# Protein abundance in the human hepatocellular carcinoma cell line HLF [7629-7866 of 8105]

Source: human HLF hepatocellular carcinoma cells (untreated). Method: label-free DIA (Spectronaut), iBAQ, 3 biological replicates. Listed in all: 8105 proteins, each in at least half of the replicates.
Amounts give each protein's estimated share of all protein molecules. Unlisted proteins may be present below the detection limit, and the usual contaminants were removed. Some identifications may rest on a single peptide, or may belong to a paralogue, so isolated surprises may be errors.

{"symbol": "SREBF2", "description": "Sterol regulatory element-binding protein 2", "abundance (ppm)": 0.25, "detected in": "3/3"}
{"symbol": "ATP4A", "description": "Potassium-transporting ATPase alpha chain 1", "abundance (ppm)": 0.25, "detected in": "2/3"}
{"symbol": "RIC1", "description": "Guanine nucleotide exchange factor subunit RIC1", "abundance (ppm)": 0.25, "detected in": "3/3"}
{"symbol": "RCHY1", "description": "RING finger and CHY zinc finger domain-containing protein 1", "abundance (ppm)": 0.24, "detected in": "3/3"}
{"symbol": "ARL16", "description": "ADP-ribosylation factor-like protein 16", "abundance (ppm)": 0.24, "detected in": "2/3"}
{"symbol": "PEX6", "description": "Peroxisomal ATPase PEX6", "abundance (ppm)": 0.24, "detected in": "2/3"}
{"symbol": "NCKAP5L", "description": "Nck-associated protein 5-like", "abundance (ppm)": 0.24, "detected in": "3/3"}
{"symbol": "FGD5", "description": "FYVE, RhoGEF and PH domain-containing protein 5", "abundance (ppm)": 0.24, "detected in": "3/3"}
{"symbol": "WASH6P", "description": "WAS protein family homolog 6", "abundance (ppm)": 0.24, "detected in": "3/3"}
{"symbol": "BTRC", "description": "F-box/WD repeat-containing protein 1A", "abundance (ppm)": 0.24, "detected in": "3/3"}
{"symbol": "FAM219B", "description": "Protein FAM219B", "abundance (ppm)": 0.24, "detected in": "3/3"}
{"symbol": "CD274", "description": "Programmed cell death 1 ligand 1", "abundance (ppm)": 0.24, "detected in": "3/3"}
{"symbol": "CEP350", "description": "Centrosome-associated protein 350", "abundance (ppm)": 0.24, "detected in": "3/3"}
{"symbol": "IGSF3", "description": "Immunoglobulin superfamily member 3", "abundance (ppm)": 0.24, "detected in": "3/3"}
{"symbol": "MPP7", "description": "MAGUK p55 subfamily member 7", "abundance (ppm)": 0.24, "detected in": "2/3"}
{"symbol": "TAS2R1", "description": "Taste receptor type 2 member 1", "abundance (ppm)": 0.24, "detected in": "2/3"}
{"symbol": "RUNDC1", "description": "RUN domain-containing protein 1", "abundance (ppm)": 0.24, "detected in": "3/3"}
{"symbol": "FMO3", "description": "Flavin-containing monooxygenase 3", "abundance (ppm)": 0.23, "detected in": "2/3"}
{"symbol": "PPP1R13B", "description": "Apoptosis-stimulating of p53 protein 1", "abundance (ppm)": 0.23, "detected in": "2/3"}
{"symbol": "FAM200C", "description": "Protein FAM200C", "abundance (ppm)": 0.23, "detected in": "3/3"}
{"symbol": "WDSUB1", "description": "WD repeat, SAM and U-box domain-containing protein 1", "abundance (ppm)": 0.23, "detected in": "3/3"}
{"symbol": "DSE", "description": "Dermatan-sulfate epimerase", "abundance (ppm)": 0.23, "detected in": "3/3"}
{"symbol": "TBCK", "description": "TBC domain-containing protein kinase-like protein", "abundance (ppm)": 0.23, "detected in": "3/3"}
{"symbol": "PREX2", "description": "Phosphatidylinositol 3,4,5-trisphosphate-dependent Rac exchanger 2 protein", "abundance (ppm)": 0.23, "detected in": "3/3"}
{"symbol": "FASTKD3", "description": "FAST kinase domain-containing protein 3, mitochondrial", "abundance (ppm)": 0.23, "detected in": "3/3"}
{"symbol": "RGS12", "description": "Regulator of G-protein signaling 12", "abundance (ppm)": 0.23, "detected in": "3/3"}
{"symbol": "CHD6", "description": "Chromodomain-helicase-DNA-binding protein 6", "abundance (ppm)": 0.23, "detected in": "3/3"}
{"symbol": "NBEAL2", "description": "Neurobeachin-like protein 2", "abundance (ppm)": 0.23, "detected in": "3/3"}
{"symbol": "CCDC28A", "description": "Coiled-coil domain-containing protein 28A", "abundance (ppm)": 0.23, "detected in": "3/3"}
{"symbol": "B4GALNT1", "description": "Beta-1,4 N-acetylgalactosaminyltransferase 1", "abundance (ppm)": 0.23, "detected in": "2/3"}
{"symbol": "ERICH1", "description": "Glutamate-rich protein 1", "abundance (ppm)": 0.23, "detected in": "2/3"}
{"symbol": "ADAMTSL4", "description": "ADAMTS-like protein 4", "abundance (ppm)": 0.23, "detected in": "3/3"}
{"symbol": "RPS6KC1", "description": "Ribosomal protein S6 kinase delta-1", "abundance (ppm)": 0.23, "detected in": "3/3"}
{"symbol": "ZMIZ1", "description": "Zinc finger MIZ domain-containing protein 1", "abundance (ppm)": 0.23, "detected in": "3/3"}
{"symbol": "EXTL3", "description": "Exostosin-like 3", "abundance (ppm)": 0.23, "detected in": "2/3"}
{"symbol": "LAMA4", "description": "Laminin subunit alpha-4", "abundance (ppm)": 0.23, "detected in": "3/3"}
{"symbol": "ATP2B2", "description": "Plasma membrane calcium-transporting ATPase 2", "abundance (ppm)": 0.23, "detected in": "2/3"}
{"symbol": "ZNF532", "description": "Zinc finger protein 532", "abundance (ppm)": 0.22, "detected in": "3/3"}
{"symbol": "DGKQ", "description": "Diacylglycerol kinase theta", "abundance (ppm)": 0.22, "detected in": "3/3"}
{"symbol": "PRAG1", "description": "Inactive tyrosine-protein kinase PRAG1", "abundance (ppm)": 0.22, "detected in": "3/3"}
{"symbol": "DFFB", "description": "DNA fragmentation factor subunit beta", "abundance (ppm)": 0.22, "detected in": "2/3"}
{"symbol": "RB1", "description": "Retinoblastoma-associated protein", "abundance (ppm)": 0.22, "detected in": "3/3"}
{"symbol": "CCNT2", "description": "Cyclin-T2", "abundance (ppm)": 0.22, "detected in": "3/3"}
{"symbol": "MYO5B", "description": "Unconventional myosin-Vb", "abundance (ppm)": 0.22, "detected in": "2/3"}
{"symbol": "PLEKHM1", "description": "Pleckstrin homology domain-containing family M member 1", "abundance (ppm)": 0.22, "detected in": "3/3"}
{"symbol": "FIGN", "description": "Fidgetin", "abundance (ppm)": 0.22, "detected in": "2/3"}
{"symbol": "SH3BP5", "description": "SH3 domain-binding protein 5", "abundance (ppm)": 0.22, "detected in": "3/3"}
{"symbol": "MBTPS1", "description": "Membrane-bound transcription factor site-1 protease", "abundance (ppm)": 0.22, "detected in": "3/3"}
{"symbol": "TRPS1", "description": "Zinc finger transcription factor Trps1", "abundance (ppm)": 0.22, "detected in": "3/3"}
{"symbol": "CCHCR1", "description": "Coiled-coil alpha-helical rod protein 1", "abundance (ppm)": 0.22, "detected in": "3/3"}
{"symbol": "AP5M1", "description": "AP-5 complex subunit mu-1", "abundance (ppm)": 0.22, "detected in": "2/3"}
{"symbol": "KDELR3", "description": "ER lumen protein-retaining receptor 3", "abundance (ppm)": 0.22, "detected in": "3/3"}
{"symbol": "UBXN2B", "description": "UBX domain-containing protein 2B", "abundance (ppm)": 0.22, "detected in": "3/3"}
{"symbol": "RLF", "description": "Zinc finger protein Rlf", "abundance (ppm)": 0.21, "detected in": "3/3"}
{"symbol": "COLGALT2", "description": "Procollagen galactosyltransferase 2", "abundance (ppm)": 0.21, "detected in": "3/3"}
{"symbol": "RRAD", "description": "GTP-binding protein RAD", "abundance (ppm)": 0.21, "detected in": "3/3"}
{"symbol": "FGGY", "description": "FGGY carbohydrate kinase domain-containing protein", "abundance (ppm)": 0.21, "detected in": "2/3"}
{"symbol": "PIK3CD", "description": "Phosphatidylinositol 4,5-bisphosphate 3-kinase catalytic subunit delta isoform", "abundance (ppm)": 0.21, "detected in": "3/3"}
{"symbol": "NSD1", "description": "Histone-lysine N-methyltransferase, H3 lysine-36 specific", "abundance (ppm)": 0.21, "detected in": "3/3"}
{"symbol": "RALGAPA2", "description": "Ral GTPase-activating protein subunit alpha-2", "abundance (ppm)": 0.21, "detected in": "3/3"}
{"symbol": "TSPAN2", "description": "Tetraspanin-2", "abundance (ppm)": 0.21, "detected in": "3/3"}
{"symbol": "RAB3A", "description": "Ras-related protein Rab-3A", "abundance (ppm)": 0.21, "detected in": "3/3"}
{"symbol": "SLC25A21", "description": "Mitochondrial 2-oxodicarboxylate carrier", "abundance (ppm)": 0.21, "detected in": "2/3"}
{"symbol": "TNFRSF21", "description": "Tumor necrosis factor receptor superfamily member 21", "abundance (ppm)": 0.21, "detected in": "3/3"}
{"symbol": "PAM", "description": "Peptidyl-glycine alpha-amidating monooxygenase", "abundance (ppm)": 0.21, "detected in": "3/3"}
{"symbol": "CDK19", "description": "Cyclin-dependent kinase 19", "abundance (ppm)": 0.21, "detected in": "3/3"}
{"symbol": "MINDY2", "description": "Ubiquitin carboxyl-terminal hydrolase MINDY-2", "abundance (ppm)": 0.21, "detected in": "2/3"}
{"symbol": "TTC33", "description": "Tetratricopeptide repeat protein 33", "abundance (ppm)": 0.21, "detected in": "2/3"}
{"symbol": "ITPR1", "description": "Inositol 1,4,5-trisphosphate-gated calcium channel ITPR1", "abundance (ppm)": 0.21, "detected in": "3/3"}
{"symbol": "RNF168", "description": "E3 ubiquitin-protein ligase RNF168", "abundance (ppm)": 0.21, "detected in": "2/3"}
{"symbol": "ZKSCAN8", "description": "Zinc finger protein with KRAB and SCAN domains 8", "abundance (ppm)": 0.2, "detected in": "3/3"}
{"symbol": "IQSEC2", "description": "IQ motif and SEC7 domain-containing protein 2", "abundance (ppm)": 0.2, "detected in": "3/3"}
{"symbol": "AMMECR1L", "description": "AMMECR1-like protein", "abundance (ppm)": 0.2, "detected in": "2/3"}
{"symbol": "MMS22L", "description": "Protein MMS22-like", "abundance (ppm)": 0.2, "detected in": "3/3"}
{"symbol": "FOXM1", "description": "Forkhead box protein M1", "abundance (ppm)": 0.2, "detected in": "3/3"}
{"symbol": "TTC39B", "description": "Tetratricopeptide repeat protein 39B", "abundance (ppm)": 0.2, "detected in": "2/3"}
{"symbol": "IGSF1", "description": "Immunoglobulin superfamily member 1", "abundance (ppm)": 0.2, "detected in": "2/3"}
{"symbol": "ASNSD1", "description": "Asparagine synthetase domain-containing protein 1", "abundance (ppm)": 0.2, "detected in": "2/3"}
{"symbol": "TMCO5A", "description": "Transmembrane and coiled-coil domain-containing protein 5A", "abundance (ppm)": 0.2, "detected in": "2/3"}
{"symbol": "TROAP", "description": "Tastin", "abundance (ppm)": 0.2, "detected in": "3/3"}
{"symbol": "ODF2", "description": "Outer dense fiber protein 2", "abundance (ppm)": 0.2, "detected in": "3/3"}
{"symbol": "CCDC18", "description": "Coiled-coil domain-containing protein 18", "abundance (ppm)": 0.2, "detected in": "3/3"}
{"symbol": "MARCHF6", "description": "E3 ubiquitin-protein ligase MARCHF6", "abundance (ppm)": 0.2, "detected in": "2/3"}
{"symbol": "ZNF316", "description": "Zinc finger protein 316", "abundance (ppm)": 0.19, "detected in": "3/3"}
{"symbol": "SBF2", "description": "Myotubularin-related protein 13", "abundance (ppm)": 0.19, "detected in": "3/3"}
{"symbol": "FASTK", "description": "Fas-activated serine/threonine kinase", "abundance (ppm)": 0.19, "detected in": "3/3"}
{"symbol": "CFAP54", "description": "Cilia- and flagella-associated protein 54", "abundance (ppm)": 0.19, "detected in": "3/3"}
{"symbol": "SNX29", "description": "Sorting nexin-29", "abundance (ppm)": 0.19, "detected in": "3/3"}
{"symbol": "PLXNA2", "description": "Plexin-A2", "abundance (ppm)": 0.19, "detected in": "3/3"}
{"symbol": "NDUFAF6", "description": "NADH dehydrogenase (ubiquinone) complex I, assembly factor 6", "abundance (ppm)": 0.19, "detected in": "2/3"}
{"symbol": "FEM1B", "description": "Protein fem-1 homolog B", "abundance (ppm)": 0.19, "detected in": "3/3"}
{"symbol": "SLC25A42", "description": "Mitochondrial coenzyme A transporter SLC25A42", "abundance (ppm)": 0.19, "detected in": "2/3"}
{"symbol": "GPANK1", "description": "G patch domain and ankyrin repeat-containing protein 1", "abundance (ppm)": 0.19, "detected in": "3/3"}
{"symbol": "FBXL4", "description": "F-box/LRR-repeat protein 4", "abundance (ppm)": 0.19, "detected in": "3/3"}
{"symbol": "ADNP2", "description": "Activity-dependent neuroprotector homeobox protein 2", "abundance (ppm)": 0.19, "detected in": "3/3"}
{"symbol": "TMCO4", "description": "Transmembrane and coiled-coil domain-containing protein 4", "abundance (ppm)": 0.19, "detected in": "2/3"}
{"symbol": "STC1", "description": "Stanniocalcin-1", "abundance (ppm)": 0.19, "detected in": "2/3"}
{"symbol": "IFNGR1", "description": "Interferon gamma receptor 1", "abundance (ppm)": 0.19, "detected in": "2/3"}
{"symbol": "MAF1", "description": "Repressor of RNA polymerase III transcription MAF1 homolog", "abundance (ppm)": 0.19, "detected in": "2/3"}
{"symbol": "ADAM19", "description": "Disintegrin and metalloproteinase domain-containing protein 19", "abundance (ppm)": 0.19, "detected in": "2/3"}
{"symbol": "KBTBD7", "description": "Kelch repeat and BTB domain-containing protein 7", "abundance (ppm)": 0.18, "detected in": "2/3"}
{"symbol": "RAB11FIP2", "description": "Rab11 family-interacting protein 2", "abundance (ppm)": 0.18, "detected in": "3/3"}
{"symbol": "BNC2", "description": "Zinc finger protein basonuclin-2", "abundance (ppm)": 0.18, "detected in": "3/3"}
{"symbol": "ANKRD2", "description": "Ankyrin repeat domain-containing protein 2", "abundance (ppm)": 0.18, "detected in": "2/3"}
{"symbol": "BCOR", "description": "BCL-6 corepressor", "abundance (ppm)": 0.18, "detected in": "3/3"}
{"symbol": "CCDC14", "description": "Coiled-coil domain-containing protein 14", "abundance (ppm)": 0.18, "detected in": "3/3"}
{"symbol": "PLEKHA7", "description": "Pleckstrin homology domain-containing family A member 7", "abundance (ppm)": 0.18, "detected in": "2/3"}
{"symbol": "SPG11", "description": "Spatacsin", "abundance (ppm)": 0.18, "detected in": "3/3"}
{"symbol": "BRCA2", "description": "Breast cancer type 2 susceptibility protein", "abundance (ppm)": 0.18, "detected in": "3/3"}
{"symbol": "IL2RA", "description": "Interleukin-2 receptor subunit alpha", "abundance (ppm)": 0.18, "detected in": "2/3"}
{"symbol": "MARF1", "description": "Meiosis regulator and mRNA stability factor 1", "abundance (ppm)": 0.18, "detected in": "3/3"}
{"symbol": "DMD", "description": "Dystrophin", "abundance (ppm)": 0.18, "detected in": "3/3"}
{"symbol": "METAP1D", "description": "Methionine aminopeptidase 1D, mitochondrial", "abundance (ppm)": 0.18, "detected in": "2/3"}
{"symbol": "MED9", "description": "Mediator of RNA polymerase II transcription subunit 9", "abundance (ppm)": 0.18, "detected in": "2/3"}
{"symbol": "RPGR", "description": "X-linked retinitis pigmentosa GTPase regulator", "abundance (ppm)": 0.18, "detected in": "3/3"}
{"symbol": "BTK", "description": "Tyrosine-protein kinase BTK", "abundance (ppm)": 0.18, "detected in": "3/3"}
{"symbol": "KIF27", "description": "Kinesin-like protein KIF27", "abundance (ppm)": 0.18, "detected in": "3/3"}
{"symbol": "PHETA1", "description": "Sesquipedalian-1", "abundance (ppm)": 0.18, "detected in": "3/3"}
{"symbol": "POMT1", "description": "Protein O-mannosyl-transferase 1", "abundance (ppm)": 0.18, "detected in": "2/3"}
{"symbol": "AADAT", "description": "Kynurenine/alpha-aminoadipate aminotransferase, mitochondrial", "abundance (ppm)": 0.18, "detected in": "2/3"}
{"symbol": "CLUAP1", "description": "Clusterin-associated protein 1", "abundance (ppm)": 0.18, "detected in": "3/3"}
{"symbol": "GSE1", "description": "Genetic suppressor element 1", "abundance (ppm)": 0.18, "detected in": "3/3"}
{"symbol": "ZNF669", "description": "Zinc finger protein 669", "abundance (ppm)": 0.17, "detected in": "3/3"}
{"symbol": "CD68", "description": "Macrosialin", "abundance (ppm)": 0.17, "detected in": "2/3"}
{"symbol": "HROB", "description": "Homologous recombination OB-fold protein", "abundance (ppm)": 0.17, "detected in": "3/3"}
{"symbol": "ARHGAP39", "description": "Rho GTPase-activating protein 39", "abundance (ppm)": 0.17, "detected in": "3/3"}
{"symbol": "TSTD2", "description": "Thiosulfate sulfurtransferase/rhodanese-like domain-containing protein 2", "abundance (ppm)": 0.17, "detected in": "2/3"}
{"symbol": "KCTD21", "description": "BTB/POZ domain-containing protein KCTD21", "abundance (ppm)": 0.17, "detected in": "2/3"}
{"symbol": "AKAP5", "description": "A-kinase anchor protein 5", "abundance (ppm)": 0.17, "detected in": "3/3"}
{"symbol": "SLC36A1", "description": "Proton-coupled amino acid transporter 1", "abundance (ppm)": 0.17, "detected in": "3/3"}
{"symbol": "MYPN", "description": "Myopalladin", "abundance (ppm)": 0.17, "detected in": "3/3"}
{"symbol": "EVI5L", "description": "EVI5-like protein", "abundance (ppm)": 0.17, "detected in": "3/3"}
{"symbol": "NR3C2", "description": "Mineralocorticoid receptor", "abundance (ppm)": 0.17, "detected in": "2/3"}
{"symbol": "ST18", "description": "Suppression of tumorigenicity 18 protein", "abundance (ppm)": 0.17, "detected in": "3/3"}
{"symbol": "SKI", "description": "Ski oncogene", "abundance (ppm)": 0.17, "detected in": "3/3"}
{"symbol": "KIF7", "description": "Kinesin-like protein KIF7", "abundance (ppm)": 0.17, "detected in": "3/3"}
{"symbol": "SEL1L3", "description": "Protein sel-1 homolog 3", "abundance (ppm)": 0.17, "detected in": "3/3"}
{"symbol": "ARHGEF5", "description": "Rho guanine nucleotide exchange factor 5", "abundance (ppm)": 0.17, "detected in": "3/3"}
{"symbol": "GMIP", "description": "GEM-interacting protein", "abundance (ppm)": 0.17, "detected in": "3/3"}
{"symbol": "DCBLD1", "description": "Discoidin, CUB and LCCL domain-containing protein 1", "abundance (ppm)": 0.17, "detected in": "2/3"}
{"symbol": "THEMIS2", "description": "Protein THEMIS2", "abundance (ppm)": 0.17, "detected in": "3/3"}
{"symbol": "PBX1", "description": "Pre-B-cell leukemia transcription factor 1", "abundance (ppm)": 0.17, "detected in": "2/3"}
{"symbol": "ANTXR2", "description": "Anthrax toxin receptor 2", "abundance (ppm)": 0.17, "detected in": "3/3"}
{"symbol": "RNASEL", "description": "2-5A-dependent ribonuclease", "abundance (ppm)": 0.17, "detected in": "2/3"}
{"symbol": "IGF1R", "description": "Insulin-like growth factor 1 receptor", "abundance (ppm)": 0.17, "detected in": "3/3"}
{"symbol": "RLIM", "description": "E3 ubiquitin-protein ligase RLIM", "abundance (ppm)": 0.17, "detected in": "3/3"}
{"symbol": "UBA7", "description": "Ubiquitin-like modifier-activating enzyme 7", "abundance (ppm)": 0.17, "detected in": "2/3"}
{"symbol": "HECTD4", "description": "Probable E3 ubiquitin-protein ligase HECTD4", "abundance (ppm)": 0.17, "detected in": "3/3"}
{"symbol": "NPHP4", "description": "Nephrocystin-4", "abundance (ppm)": 0.17, "detected in": "3/3"}
{"symbol": "VWDE", "description": "von Willebrand factor D and EGF domain-containing protein", "abundance (ppm)": 0.17, "detected in": "3/3"}
{"symbol": "TMEM131L", "description": "Transmembrane protein 131-like", "abundance (ppm)": 0.17, "detected in": "3/3"}
{"symbol": "SERAC1", "description": "Protein SERAC1", "abundance (ppm)": 0.17, "detected in": "2/3"}
{"symbol": "EVL", "description": "Ena/VASP-like protein", "abundance (ppm)": 0.16, "detected in": "3/3"}
{"symbol": "RAB3IL1", "description": "Guanine nucleotide exchange factor for Rab-3A", "abundance (ppm)": 0.16, "detected in": "2/3"}
{"symbol": "MGAT5", "description": "Alpha-1,6-mannosylglycoprotein 6-beta-N-acetylglucosaminyltransferase A", "abundance (ppm)": 0.16, "detected in": "3/3"}
{"symbol": "ARSD", "description": "Arylsulfatase D", "abundance (ppm)": 0.16, "detected in": "2/3"}
{"symbol": "PDCD7", "description": "Programmed cell death protein 7", "abundance (ppm)": 0.16, "detected in": "2/3"}
{"symbol": "SEMA3E", "description": "Semaphorin-3E", "abundance (ppm)": 0.16, "detected in": "3/3"}
{"symbol": "UBTD2", "description": "Ubiquitin domain-containing protein 2", "abundance (ppm)": 0.16, "detected in": "3/3"}
{"symbol": "MCC", "description": "Colorectal mutant cancer protein", "abundance (ppm)": 0.16, "detected in": "2/3"}
{"symbol": "TBL1Y", "description": "F-box-like/WD repeat-containing protein TBL1Y", "abundance (ppm)": 0.16, "detected in": "3/3"}
{"symbol": "TRIM59", "description": "Tripartite motif-containing protein 59", "abundance (ppm)": 0.16, "detected in": "3/3"}
{"symbol": "SLC39A9", "description": "Zinc transporter ZIP9", "abundance (ppm)": 0.16, "detected in": "3/3"}
{"symbol": "SPHKAP", "description": "A-kinase anchor protein SPHKAP", "abundance (ppm)": 0.16, "detected in": "3/3"}
{"symbol": "MAP3K3", "description": "Mitogen-activated protein kinase kinase kinase 3", "abundance (ppm)": 0.16, "detected in": "3/3"}
{"symbol": "ST6GAL1", "description": "Beta-galactoside alpha-2,6-sialyltransferase 1", "abundance (ppm)": 0.16, "detected in": "2/3"}
{"symbol": "ARHGAP32", "description": "Rho GTPase-activating protein 32", "abundance (ppm)": 0.16, "detected in": "3/3"}
{"symbol": "TUBGCP5", "description": "Gamma-tubulin complex component 5", "abundance (ppm)": 0.16, "detected in": "3/3"}
{"symbol": "CLOCK", "description": "Circadian locomoter output cycles protein kaput", "abundance (ppm)": 0.16, "detected in": "3/3"}
{"symbol": "EPHB6", "description": "Ephrin type-B receptor 6", "abundance (ppm)": 0.15, "detected in": "2/3"}
{"symbol": "FAM118A", "description": "Protein FAM118A", "abundance (ppm)": 0.15, "detected in": "2/3"}
{"symbol": "CYP4V2", "description": "Cytochrome P450 4V2", "abundance (ppm)": 0.15, "detected in": "3/3"}
{"symbol": "BLTP2", "description": "Bridge-like lipid transfer protein family member 2", "abundance (ppm)": 0.15, "detected in": "3/3"}
{"symbol": "FAM135A", "description": "Protein FAM135A", "abundance (ppm)": 0.15, "detected in": "3/3"}
{"symbol": "GLCE", "description": "D-glucuronyl C5-epimerase", "abundance (ppm)": 0.15, "detected in": "2/3"}
{"symbol": "IPP", "description": "Actin-binding protein IPP", "abundance (ppm)": 0.15, "detected in": "3/3"}
{"symbol": "SLC9A8", "description": "Sodium/hydrogen exchanger 8", "abundance (ppm)": 0.15, "detected in": "2/3"}
{"symbol": "DOCK8", "description": "Dedicator of cytokinesis protein 8", "abundance (ppm)": 0.15, "detected in": "2/3"}
{"symbol": "ICE1", "description": "Little elongation complex subunit 1", "abundance (ppm)": 0.15, "detected in": "3/3"}
{"symbol": "CLSTN1", "description": "Calsyntenin-1", "abundance (ppm)": 0.15, "detected in": "2/3"}
{"symbol": "RAB15", "description": "Ras-related protein Rab-15", "abundance (ppm)": 0.15, "detected in": "2/3"}
{"symbol": "TINF2", "description": "TERF1-interacting nuclear factor 2", "abundance (ppm)": 0.15, "detected in": "2/3"}
{"symbol": "TMCC1", "description": "Transmembrane and coiled-coil domains protein 1", "abundance (ppm)": 0.15, "detected in": "3/3"}
{"symbol": "LDHD", "description": "Probable D-lactate dehydrogenase, mitochondrial", "abundance (ppm)": 0.15, "detected in": "2/3"}
{"symbol": "SNAPC3", "description": "snRNA-activating protein complex subunit 3", "abundance (ppm)": 0.15, "detected in": "2/3"}
{"symbol": "TNIP2", "description": "TNFAIP3-interacting protein 2", "abundance (ppm)": 0.15, "detected in": "3/3"}
{"symbol": "GAS6", "description": "Growth arrest-specific protein 6", "abundance (ppm)": 0.15, "detected in": "2/3"}
{"symbol": "SORBS2", "description": "Sorbin and SH3 domain-containing protein 2", "abundance (ppm)": 0.15, "detected in": "2/3"}
{"symbol": "EIF2AK1", "description": "Eukaryotic translation initiation factor 2-alpha kinase 1", "abundance (ppm)": 0.14, "detected in": "3/3"}
{"symbol": "CYP2C8", "description": "Cytochrome P450 2C8", "abundance (ppm)": 0.14, "detected in": "3/3"}
{"symbol": "DAAM1", "description": "Disheveled-associated activator of morphogenesis 1", "abundance (ppm)": 0.14, "detected in": "2/3"}
{"symbol": "MOCS1", "description": "Molybdenum cofactor biosynthesis protein 1", "abundance (ppm)": 0.14, "detected in": "2/3"}
{"symbol": "OGFOD2", "description": "2-oxoglutarate and iron-dependent oxygenase domain-containing protein 2", "abundance (ppm)": 0.14, "detected in": "2/3"}
{"symbol": "TCTN2", "description": "Tectonic-2", "abundance (ppm)": 0.14, "detected in": "2/3"}
{"symbol": "SP2", "description": "Transcription factor Sp2", "abundance (ppm)": 0.14, "detected in": "3/3"}
{"symbol": "ADCY3", "description": "Adenylate cyclase type 3", "abundance (ppm)": 0.14, "detected in": "2/3"}
{"symbol": "CRACD", "description": "Capping protein-inhibiting regulator of actin dynamics", "abundance (ppm)": 0.14, "detected in": "3/3"}
{"symbol": "SNAP47", "description": "Synaptosomal-associated protein 47", "abundance (ppm)": 0.14, "detected in": "2/3"}
{"symbol": "INPP5B", "description": "Type II inositol 1,4,5-trisphosphate 5-phosphatase", "abundance (ppm)": 0.14, "detected in": "3/3"}
{"symbol": "MIS18BP1", "description": "Mis18-binding protein 1", "abundance (ppm)": 0.14, "detected in": "2/3"}
{"symbol": "SLC35C2", "description": "Solute carrier family 35 member C2", "abundance (ppm)": 0.14, "detected in": "2/3"}
{"symbol": "TRIM23", "description": "E3 ubiquitin-protein ligase TRIM23", "abundance (ppm)": 0.14, "detected in": "2/3"}
{"symbol": "RWDD3", "description": "RWD domain-containing protein 3", "abundance (ppm)": 0.14, "detected in": "3/3"}
{"symbol": "MON1A", "description": "Vacuolar fusion protein MON1 homolog A", "abundance (ppm)": 0.14, "detected in": "2/3"}
{"symbol": "CAPN15", "description": "Calpain-15", "abundance (ppm)": 0.14, "detected in": "3/3"}
{"symbol": "FCGBP", "description": "IgGFc-binding protein", "abundance (ppm)": 0.14, "detected in": "3/3"}
{"symbol": "GPRIN3", "description": "G protein-regulated inducer of neurite outgrowth 3", "abundance (ppm)": 0.14, "detected in": "3/3"}
{"symbol": "TRIM46", "description": "Tripartite motif-containing protein 46", "abundance (ppm)": 0.14, "detected in": "3/3"}
{"symbol": "IDUA", "description": "Alpha-L-iduronidase", "abundance (ppm)": 0.13, "detected in": "2/3"}
{"symbol": "ZNF516", "description": "Zinc finger protein 516", "abundance (ppm)": 0.13, "detected in": "2/3"}
{"symbol": "ANKRD11", "description": "Ankyrin repeat domain-containing protein 11", "abundance (ppm)": 0.13, "detected in": "3/3"}
{"symbol": "NUAK2", "description": "NUAK family SNF1-like kinase 2", "abundance (ppm)": 0.13, "detected in": "3/3"}
{"symbol": "CLCNKB", "description": "Chloride channel protein ClC-Kb", "abundance (ppm)": 0.13, "detected in": "2/3"}
{"symbol": "ZNF320", "description": "Zinc finger protein 320", "abundance (ppm)": 0.13, "detected in": "2/3"}
{"symbol": "TNRC18", "description": "Trinucleotide repeat-containing gene 18 protein", "abundance (ppm)": 0.13, "detected in": "3/3"}
{"symbol": "MPPE1", "description": "Metallophosphoesterase 1", "abundance (ppm)": 0.13, "detected in": "2/3"}
{"symbol": "PTGR3", "description": "Prostaglandin reductase 3", "abundance (ppm)": 0.13, "detected in": "2/3"}
{"symbol": "MYO9A", "description": "Unconventional myosin-IXa", "abundance (ppm)": 0.13, "detected in": "3/3"}
{"symbol": "APPBP2", "description": "Amyloid protein-binding protein 2", "abundance (ppm)": 0.13, "detected in": "2/3"}
{"symbol": "PLPPR1", "description": "Phospholipid phosphatase-related protein type 1", "abundance (ppm)": 0.13, "detected in": "2/3"}
{"symbol": "TTC8", "description": "Tetratricopeptide repeat protein 8", "abundance (ppm)": 0.13, "detected in": "3/3"}
{"symbol": "NAAA", "description": "N-acylethanolamine-hydrolyzing acid amidase", "abundance (ppm)": 0.13, "detected in": "3/3"}
{"symbol": "IFT52", "description": "Intraflagellar transport protein 52 homolog", "abundance (ppm)": 0.13, "detected in": "3/3"}
{"symbol": "SLC23A2", "description": "Solute carrier family 23 member 2", "abundance (ppm)": 0.13, "detected in": "2/3"}
{"symbol": "MAMLD1", "description": "Mastermind-like domain-containing protein 1", "abundance (ppm)": 0.13, "detected in": "2/3"}
{"symbol": "MAP2K5", "description": "Dual specificity mitogen-activated protein kinase kinase 5", "abundance (ppm)": 0.13, "detected in": "2/3"}
{"symbol": "STAR", "description": "Steroidogenic acute regulatory protein, mitochondrial", "abundance (ppm)": 0.13, "detected in": "2/3"}
{"symbol": "ARHGEF26", "description": "Rho guanine nucleotide exchange factor 26", "abundance (ppm)": 0.13, "detected in": "2/3"}
{"symbol": "GPBP1L1", "description": "Vasculin-like protein 1", "abundance (ppm)": 0.12, "detected in": "2/3"}
{"symbol": "BMPR2", "description": "Bone morphogenetic protein receptor type-2", "abundance (ppm)": 0.12, "detected in": "3/3"}
{"symbol": "ZNF433", "description": "Zinc finger protein 433", "abundance (ppm)": 0.12, "detected in": "2/3"}
{"symbol": "NYNRIN", "description": "Protein NYNRIN", "abundance (ppm)": 0.12, "detected in": "3/3"}
{"symbol": "CNST", "description": "Consortin", "abundance (ppm)": 0.12, "detected in": "2/3"}
{"symbol": "NEU3", "description": "Sialidase-3", "abundance (ppm)": 0.12, "detected in": "3/3"}
{"symbol": "MLLT6", "description": "Protein AF-17", "abundance (ppm)": 0.12, "detected in": "2/3"}
{"symbol": "MBP", "description": "Myelin basic protein", "abundance (ppm)": 0.12, "detected in": "2/3"}
{"symbol": "ZNF239", "description": "Zinc finger protein 239", "abundance (ppm)": 0.12, "detected in": "3/3"}
{"symbol": "CAPN9", "description": "Calpain-9", "abundance (ppm)": 0.12, "detected in": "2/3"}